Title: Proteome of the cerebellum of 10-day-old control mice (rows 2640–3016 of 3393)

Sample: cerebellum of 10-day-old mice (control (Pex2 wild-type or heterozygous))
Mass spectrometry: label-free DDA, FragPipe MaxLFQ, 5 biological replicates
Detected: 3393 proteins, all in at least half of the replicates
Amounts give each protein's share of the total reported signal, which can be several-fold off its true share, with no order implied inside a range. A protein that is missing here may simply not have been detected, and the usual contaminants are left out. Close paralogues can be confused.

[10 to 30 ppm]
Monoacylglycerol lipase ABHD6 (Abhd6)
Lysophosphatidic acid phosphatase type 6 (Acp6)
Aminoacylase-1 (Acy1)
Adhesion G protein-coupled receptor L3 (Adgrl3)
ADP-dependent glucokinase (Adpgk)
Protein argonaute-1 (Ago1)
Alkyldihydroxyacetonephosphate synthase, peroxisomal (Agps)
Activator of 90 kDa heat shock protein ATPase homolog 2 (Ahsa2)
A-kinase anchor protein 9 (Akap9)
Aldehyde dehydrogenase family 16 member A1 (Aldh16a1)
Dol-P-Glc:Glc(2)Man(9)GlcNAc(2)-PP-Dol alpha-1,2-glucosyltransferase (Alg10b)
Alsin (Als2)
AMP deaminase 2 (Ampd2)
Anaphase-promoting complex subunit 1 (Anapc1)
Annexin A4 (Anxa4)
Annexin A7 (Anxa7)
Amyloid-beta A4 precursor protein-binding family A member 2 (Apba2)
Apolipoprotein A-IV (Apoa4)
RNA helicase aquarius (Aqr)
Serine/threonine-protein kinase A-Raf (Araf)
Rho GTPase-activating protein 21 (Arhgap21)
Rho guanine nucleotide exchange factor 12 (Arhgef12)
AT-rich interactive domain-containing protein 1B (Arid1b)
Armadillo repeat-containing protein 8 (Armc8)
Armadillo repeat-containing X-linked protein 3 (Armcx3)
Actin-related protein 2/3 complex subunit 1B (Arpc1b)
Tether containing UBX domain for GLUT4 (Aspscr1)
Arginyl-tRNA--protein transferase 1 (Ate1)
Atlastin-3 (Atl3)
Endoplasmic reticulum transmembrane helix translocase (Atp13a1)
Calcium-transporting ATPase type 2C member 1 (Atp2c1)
Beta-1,3-glucosyltransferase (B3glct)
BPTF-associated chromatin complex component 1 (Bacc1)
Breast cancer anti-estrogen resistance protein 1 (Bcar1)
Breakpoint cluster region protein (Bcr)
BolA-like protein 2 (Bola2)
Lys-63-specific deubiquitinase BRCC36 (Brcc3)
BTB/POZ domain-containing protein 8 (Btbd8)
Calmodulin-regulated spectrin-associated protein 1 (Camsap1)
Calmodulin-regulated spectrin-associated protein 3 (Camsap3)
Histone-arginine methyltransferase CARM1 (Carm1)
Core-binding factor subunit beta (Cbfb)
Carbonyl reductase [NADPH] 3 (Cbr3)
Chromobox protein homolog 8 (Cbx8)
Coiled-coil domain-containing protein 22 (Ccdc22)
Coiled-coil domain-containing protein 25 (Ccdc25)
Cell division cycle protein 16 homolog (Cdc16)
Pre-mRNA-processing factor 17 (Cdc40)
Cyclin-dependent kinase 11B (Cdk11b)
Cyclin-dependent kinase 4 (Cdk4)
Cyclin-dependent kinase 9 (Cdk9)
CDKN2A-interacting protein (Cdkn2aip)
Cilia- and flagella-associated protein 36 (Cfap36)
Secretogranin-1 (Chgb)
Choline/ethanolamine kinase (Chkb)
ATP-dependent Clp protease proteolytic subunit, mitochondrial (Clpp)
ATP-dependent clpX-like chaperone, mitochondrial (Clpx)
Clustered mitochondria protein homolog (Cluh)
Citramalyl-CoA lyase, mitochondrial (Clybl)
Cap-specific mRNA (nucleoside-2'-O-)-methyltransferase 1 (Cmtr1)
Connector enhancer of kinase suppressor of ras 2 (Cnksr2)
CCR4-NOT transcription complex subunit 10 (Cnot10)
CCR4-NOT transcription complex subunit 3 (Cnot3)
Contactin-associated protein-like 2 (Cntnap2)
Carboxypeptidase D (Cpd)
Oxygen-dependent coproporphyrinogen-III oxidase, mitochondrial (Cpox)
Serine/threonine-protein phosphatase CPPED1 (Cpped1)
Capping protein-inhibiting regulator of actin dynamics (Cracd)
Carnitine O-acetyltransferase (Crat)
Peroxisomal carnitine O-octanoyltransferase (Crot)
RNA polymerase II subunit A C-terminal domain phosphatase (Ctdp1)
Lysosomal protective protein (Ctsa)
Cortactin-binding protein 2 (Cttnbp2)
Cullin-4A (Cul4a)
Protein CUSTOS (Custos)
Spliceosome-associated protein CWC15 homolog (Cwc15)
Lariat debranching enzyme (Dbr1)
DDB1- and CUL4-associated factor 8 (Dcaf8)
Diacylglycerol kinase epsilon (Dgke)
Diacylglycerol kinase iota (Dgki)
Dehydrogenase/reductase SDR family member 13 (Dhrs13)
Disco-interacting protein 2 homolog A (Dip2a)
Disks large homolog 1 (Dlg1)
Disks large homolog 4 (Dlg4)
DnaJ homolog subfamily B member 12 (Dnajb12)
Dedicator of cytokinesis protein 9 (Dock9)
Protein C-mannosyl-transferase DPY19L1 (Dpy19l1)
Probable rRNA-processing protein EBP2 (Ebna1bp2)
Early endosome antigen 1 (Eea1)
EEF1A lysine methyltransferase 2 (Eef1akmt2)
Translation initiation factor eIF2B subunit alpha (Eif2b1)
Zinc phosphodiesterase ELAC protein 2 (Elac2)
ER membrane protein complex subunit 8 (Emc8)
Echinoderm microtubule-associated protein-like 2 (Eml2)
Endonuclease domain-containing 1 protein (Endod1)
Ephrin type-B receptor 1 (Ephb1)
Exocyst complex component 1 (Exoc1)
Exocyst complex component 3 (Exoc3)
Exocyst complex component 5 (Exoc5)
Exocyst complex component 7 (Exoc7)
Nuclease EXOG, mitochondrial (Exog)
Exosome complex component 10 (Exosc10)
Protein FAM50A (Fam50a)
Protein FAM76B (Fam76b)
Fatty acyl-CoA reductase 1 (Far1)
Ferrochelatase, mitochondrial (Fech)
Fibronectin (Fn1)
Protein farnesyltransferase subunit beta (Fntb)
FERM domain-containing protein 4A (Frmd4a)
FSD1-like protein (Fsd1l)
Ferritin heavy chain (Fth1)
Alpha-ketoglutarate-dependent dioxygenase FTO (Fto)
Lysosomal alpha-glucosidase (Gaa)
Gamma-aminobutyric acid receptor subunit alpha-6 (Gabra6)
Cyclin-G-associated kinase (Gak)
Galactocerebrosidase (Galc)
Growth arrest-specific protein 7 (Gas7)
Transcriptional repressor p66 alpha (Gatad2a)
Glutamate--cysteine ligase catalytic subunit (Gclc)
Elongation factor G, mitochondrial (Gfm1)
Growth hormone-inducible transmembrane protein (Ghitm)
Gap junction alpha-1 protein (Gja1)
D-glucuronyl C5-epimerase (Glce)
Glycine dehydrogenase (decarboxylating), mitochondrial (Gldc)
Ganglioside GM2 activator (Gm2a)
Mannose-1-phosphate guanylyltransferase regulatory subunit alpha (Gmppa)
Protein GOLM2 (Golm2)
GPI-anchor transamidase component GPAA1 (Gpaa1)
Glypican-4 (Gpc4)
G-protein coupled receptor 37-like 1 (Gpr37l1)
Transcription initiation factor IIB (Gtf2b)
General transcription factor IIF subunit 1 (Gtf2f1)
General transcription factor IIF subunit 2 (Gtf2f2)
General transcription factor 3C polypeptide 1 (Gtf3c1)
General transcription factor 3C polypeptide 4 (Gtf3c4)
Guanylate cyclase soluble subunit alpha-1 (Gucy1a1)
Guanylate cyclase soluble subunit beta-1 (Gucy1b1)
HBS1-like protein (Hbs1l)
Holocytochrome c-type synthase (Hccs)
E3 ubiquitin-protein ligase HECTD1 (Hectd1)
High mobility group protein 20A (Hmg20a)
Neuron-specific calcium-binding protein hippocalcin (Hpca)
Estradiol 17-beta-dehydrogenase 11 (Hsd17b11)
Integrator complex subunit 3 (Ints3)
Inositol-trisphosphate 3-kinase A (Itpka)
Junction plakoglobin (Jup)
Histone acetyltransferase KAT7 (Kat7)
Kazrin (Kazn)
Voltage-gated potassium channel KCNC3 (Kcnc3)
A-type voltage-gated potassium channel KCND2 (Kcnd2)
Mast/stem cell growth factor receptor Kit (Kit)
Kinesin light chain 4 (Klc4)
Importin subunit alpha-1 (Kpna2)
Kynurenine--oxoglutarate transaminase 1 (Kyat1)
Laminin subunit beta-1 (Lamb1)
Laminin subunit gamma-1 (Lamc1)
Ragulator complex protein LAMTOR1 (Lamtor1)
Inner nuclear membrane protein Man1 (Lemd3)
Galectin-1 (Lgals1)
Leucine-rich glioma-inactivated protein 1 (Lgi1)
DNA ligase 3 (Lig3)
Leucyl-cystinyl aminopeptidase (Lnpep)
Endoplasmic reticulum junction formation protein lunapark (Lnpk)
Lysophosphatidylcholine acyltransferase 1 (Lpcat1)
Leucine-rich repeat-containing protein 57 (Lrrc57)
Leucine-rich repeat flightless-interacting protein 2 (Lrrfip2)
LYR motif-containing protein 4 (Lyrm4)
Mitogen-activated protein kinase kinase kinase kinase 5 (Map4k5)
Serine/threonine-protein kinase MARK1 (Mark1)
Microtubule-associated serine/threonine-protein kinase 1 (Mast1)
Matrilin-4 (Matn4)
Mini-chromosome maintenance complex-binding protein (Mcmbp)
Mapk-regulated corepressor-interacting protein 1 (Mcrip1)
Enoyl-[acyl-carrier-protein] reductase, mitochondrial (Mecr)
Myocyte-specific enhancer factor 2A (Mef2a)
7SK snRNA methylphosphate capping enzyme (Mepce)
Mitofusin-2 (Mfn2)
Calcium uptake protein 3, mitochondrial (Micu3)
Ubiquitin carboxyl-terminal hydrolase MINDY-1 (Mindy1)
Ubiquitin carboxyl-terminal hydrolase MINDY-2 (Mindy2)
Myeloid cell nuclear differentiation antigen-like protein (Mndal)
Protein MON2 homolog (Mon2)
Mortality factor 4-like protein 1 (Morf4l1)
55 kDa erythrocyte membrane protein (Mpp1)
MAGUK p55 subfamily member 2 (Mpp2)
Large ribosomal subunit protein bL19m (Mrpl19)
Large ribosomal subunit protein bL21m (Mrpl21)
Large ribosomal subunit protein mL37 (Mrpl37)
Large ribosomal subunit protein uL4m (Mrpl4)
Large ribosomal subunit protein mL46 (Mrpl46)
Small ribosomal subunit protein mS22 (Mrps22)
Small ribosomal subunit protein mS23 (Mrps23)
Large ribosomal subunit protein mL65 (Mrps30)
Small ribosomal subunit protein mS34 (Mrps34)
Myotubularin-related protein 9 (Mtmr9)
Metaxin-1 (Mtx1)
Multivesicular body subunit 12B (Mvb12b)
N-alpha-acetyltransferase 35, NatC auxiliary subunit (Naa35)
NAC-alpha domain-containing protein 1 (Nacad)
N-acetyl-D-glucosamine kinase (Nagk)
Neuron navigator 1 (Nav1)
Condensin complex subunit 1 (Ncapd2)
Nuclear cap-binding protein subunit 3 (Ncbp3)
Protein NDRG1 (Ndrg1)
NADH dehydrogenase [ubiquinone] 1 beta subcomplex subunit 1 (Ndufb1)
NADH dehydrogenase [ubiquinone] iron-sulfur protein 6, mitochondrial (Ndufs6)
Adaptin ear-binding coat-associated protein 2 (Necap2)
Negative elongation factor E (Nelfe)
Cysteine desulfurase (Nfs1)
Protein Niban 2 (Niban2)
H/ACA ribonucleoprotein complex subunit 3 (Nop10)
Nitric oxide synthase-interacting protein (Nosip)
Cytosolic purine 5'-nucleotidase (Nt5c2)
NudC domain-containing protein 1 (Nudcd1)
FMR1-interacting protein NUFIP2 (Nufip2)
Nuclear pore complex protein Nup107 (Nup107)
Nuclear pore complex protein Nup133 (Nup133)
Nuclear pore complex protein Nup160 (Nup160)
Nuclear pore complex protein Nup214 (Nup214)
Nucleoporin NUP35 (Nup35)
Nucleoporin Nup37 (Nup37)
Nucleoporin Nup43 (Nup43)
Nuclear pore complex protein Nup54 (Nup54)
Nuclear pore complex protein Nup85 (Nup85)
Optineurin (Optn)
Oxysterol-binding protein-related protein 9 (Osbpl9)
Deubiquitinase OTUD6B (Otud6b)
MLV-related proviral Env polyprotein (P10404)
RNA polymerase II-associated factor 1 homolog (Paf1)
Poly(A) polymerase alpha (Papola)
Pericentriolar material 1 protein (Pcm1)
[Pyruvate dehydrogenase (acetyl-transferring)] kinase isozyme 3, mitochondrial (Pdk3)
PDZ and LIM domain protein 5 (Pdlim5)
Peroxisomal membrane protein PEX14 (Pex14)
Phosphatidylinositol 4-kinase alpha (Pi4ka)
Phosphatidylinositol 4-phosphate 5-kinase type-1 alpha (Pip5k1a)
1-phosphatidylinositol 4,5-bisphosphate phosphodiesterase gamma-1 (Plcg1)
Inactive phospholipase C-like protein 1 (Plcl1)
Inactive phospholipase C-like protein 2 (Plcl2)
Perilipin-3 (Plin3)
Phospholipid phosphatase-related protein type 4 (Plppr4)
Plexin-B1 (Plxnb1)
Phosphomannomutase 1 (Pmm1)
Phosphomevalonate kinase (Pmvk)
Bifunctional polynucleotide phosphatase/kinase (Pnkp)
DNA polymerase delta catalytic subunit (Pold1)
DNA-directed RNA polymerase II subunit RPB7 (Polr2g)
Peptidyl-prolyl cis-trans isomerase C (Ppic)
Peptidyl-prolyl cis-trans isomerase-like 4 (Ppil4)
Protein phosphatase 1E (Ppm1e)
Protein phosphatase 1F (Ppm1f)
Serine/threonine-protein phosphatase 4 regulatory subunit 1 (Ppp4r1)
Serine/threonine-protein phosphatase 6 regulatory subunit 1 (Ppp6r1)
Lysosomal Pro-X carboxypeptidase (Prcp)
PSME3-interacting protein (Psme3ip1)
Proteasome assembly chaperone 1 (Psmg1)
Phosphatidylserine synthase 2 (Ptdss2)
Tyrosine-protein phosphatase non-receptor type 9 (Ptpn9)
Receptor-type tyrosine-protein phosphatase delta (Ptprd)
Ester hydrolase C11orf54 homolog (Q91V76)
Rab11 family-interacting protein 2 (Rab11fip2)
Ras-related protein Rab-2B (Rab2b)
Ras-related protein Rab-30 (Rab30)
Ras-related protein Rab-9A (Rab9a)
Ras-related protein Ral-B (Ralb)
Ran-binding protein 9 (Ranbp9)
Ras association domain-containing protein 2 (Rassf2)
RNA-binding protein 5 (Rbm5)
Reelin (Reln)
RalBP1-associated Eps domain-containing protein 1 (Reps1)
Chaperone Ric-8A (Ric8a)
Regulation of nuclear pre-mRNA domain-containing protein 2 (Rprd2)
Arginine/serine-rich coiled-coil protein 2 (Rsrc2)
RUN domain-containing protein 3A (Rundc3a)
SAP30-binding protein (Sap30bp)
Serine--tRNA ligase, mitochondrial (Sars2)
Secernin-2 (Scrn2)
SCY1-like protein 2 (Scyl2)
SEC14-like protein 2 (Sec14l2)
Protein transport protein Sec16A (Sec16a)
Protein transport protein Sec23B (Sec23b)
Translocation protein SEC63 homolog (Sec63)
Selenoprotein S (Selenos)
Sentrin-specific protease 3 (Senp3)
SH2B adapter protein 1 (Sh2b1)
SH3 domain-containing kinase-binding protein 1 (Sh3kbp1)
SH3 and multiple ankyrin repeat domains protein 1 (Shank1)
Serine hydroxymethyltransferase, cytosolic (Shmt1)
Paired amphipathic helix protein Sin3a (Sin3a)
Signal-induced proliferation-associated 1-like protein 2 (Sipa1l2)
Sodium-dependent phosphate transporter 2 (Slc20a2)
Mitochondrial outer membrane protein SLC25A46 (Slc25a46)
Solute carrier family 2, facilitated glucose transporter member 1 (Slc2a1)
Adenosine 3'-phospho 5'-phosphosulfate transporter 1 (Slc35b2)
Zinc transporter ZIP10 (Slc39a10)
STE20-like serine/threonine-protein kinase (Slk)
Mothers against decapentaplegic homolog 4 (Smad4)
SWI/SNF-related matrix-associated actin-dependent regulator of chromatin subfamily D member 3 (Smarcd3)
Synaptosomal-associated protein 29 (Snap29)
Sorting nexin-16 (Snx16)
Sorting nexin-30 (Snx30)
A-kinase anchor protein SPHKAP (Sphkap)
Signal recognition particle 14 kDa protein (Srp14)
Serine racemase (Srr)
Signal transducer and activator of transcription 3 (Stat3)
Double-stranded RNA-binding protein Staufen homolog 2 (Stau2)
STE20/SPS1-related proline-alanine-rich protein kinase (Stk39)
Syntaxin-6 (Stx6)
Sulfotransferase 4A1 (Sult4a1)
Transcription elongation factor SPT6 (Supt6h)
Nesprin-2 (Syne2)
Synergin gamma (Synrg)
Synaptotagmin-7 (Syt7)
Transport and Golgi organization 2 homolog (Tango2)
Transmembrane anterior posterior transformation protein 1 (Tapt1)
TBC1 domain family member 10B (Tbc1d10b)
TBC1 domain family member 17 (Tbc1d17)
TBC1 domain family member 24 (Tbc1d24)
Transcription factor 4 (Tcf4)
Tudor domain-containing protein 3 (Tdrd3)
Tuftelin-interacting protein 11 (Tfip11)
THO complex subunit 5 homolog (Thoc5)
tRNA (guanine(6)-N(2))-methyltransferase THUMP3 (Thumpd3)
Mitochondrial import inner membrane translocase subunit Tim17-B (Timm17b)
Mitochondrial import inner membrane translocase subunit Tim29 (Timm29)
Tomoregulin-1 (Tmeff1)
Transmembrane protein 106B (Tmem106b)
Transmembrane protein 201 (Tmem201)
Mitochondrial import receptor subunit TOM34 (Tomm34)
Torsin-1A-interacting protein 1 (Tor1aip1)
Tripartite motif-containing protein 46 (Trim46)
Tripartite motif-containing protein 67 (Trim67)
E3 ubiquitin-protein ligase TRIM9 (Trim9)
E3 ubiquitin-protein ligase TRIP12 (Trip12)
Tetratricopeptide repeat protein 1 (Ttc1)
E3 ubiquitin-protein ligase TTC3 (Ttc3)
Tetratricopeptide repeat protein 9B (Ttc9b)
Alpha-taxilin (Txlna)
Ubiquitin-associated protein 2 (Ubap2)
Ubiquitin-conjugating enzyme E2 J1 (Ube2j1)
Ubiquitin-conjugating enzyme E2 Z (Ube2z)
Ubiquitin conjugation factor E4 A (Ube4a)
UBX domain-containing protein 6 (Ubxn6)
Protein unc-119 homolog B (Unc119b)
Ubiquitin carboxyl-terminal hydrolase 19 (Usp19)
Ubiquitin carboxyl-terminal hydrolase 24 (Usp24)
Ubiquitin carboxyl-terminal hydrolase 46 (Usp46)
Protein VAC14 homolog (Vac14)
Vesicle-associated membrane protein 4 (Vamp4)
Vacuolar protein sorting-associated protein 11 homolog (Vps11)
Intermembrane lipid transfer protein VPS13A (Vps13a)
Vacuolar protein sorting-associated protein 28 homolog (Vps28)
Syndetin (Vps50)
Vacuolar protein sorting-associated protein 51 homolog (Vps51)
Vacuolar protein sorting-associated protein 52 homolog (Vps52)
Vacuolar protein sorting-associated protein 53 homolog (Vps53)
Serine/threonine-protein kinase VRK1 (Vrk1)
Actin-binding protein WASF3 (Wasf3)
Ribosome biogenesis protein WDR12 (Wdr12)
WD repeat-containing protein 18 (Wdr18)
WD repeat-containing protein 26 (Wdr26)
WD repeat-containing protein 44 (Wdr44)
WD repeat-containing protein 48 (Wdr48)
tRNA (34-2'-O)-methyltransferase regulator WDR6 (Wdr6)
Serine/threonine-protein kinase WNK2 (Wnk2)
ATPase WRNIP1 (Wrnip1)
Pre-mRNA-splicing regulator WTAP (Wtap)
Pre-mRNA-splicing factor SYF1 (Xab2)
X-ray repair cross-complementing protein 5 (Xrcc5)
5'-3' exoribonuclease 1 (Xrn1)
ATP-dependent zinc metalloprotease YME1L1 (Yme1l1)
YTH domain-containing protein 1 (Ythdc1)
Zinc finger CCCH domain-containing protein 14 (Zc3h14)
Zinc finger CCHC domain-containing protein 8 (Zcchc8)
Zinc finger protein 219 (Znf219)
Zinc finger protein 687 (Znf687)
Zinc finger protein ZPR1 (Zpr1)